## Gallus gallus Complex I-B14.7 (NDUFA11)

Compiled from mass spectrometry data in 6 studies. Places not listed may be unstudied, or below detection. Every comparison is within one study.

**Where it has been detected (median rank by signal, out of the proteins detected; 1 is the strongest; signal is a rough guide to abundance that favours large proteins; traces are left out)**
- liver  #490 of 5300 (1 study)
- chondrogenic micromass culture  #1200 of 5900 (1 study)
- brain  #1400 of 6300 (1 study)
- breast muscle  #750 of 1300 (1 study)
- DT40 cells  #2800 of 4100 (1 study)

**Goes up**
- chondrogenic micromass cultures from chicken embryonic limb bud chondroprogenitor cells | day 15 vs day 1 of chondrogenic culture | 1.7× (n=3)
- chondrogenic micromass cultures from chicken embryonic limb bud chondroprogenitor cells | day 6 vs day 1 of chondrogenic culture | 1.9× (n=3)

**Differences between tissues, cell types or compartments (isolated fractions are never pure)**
- Gallus gallus embryo cells | migrasomes (trypsin) vs cell body | 1.7× higher (n=2)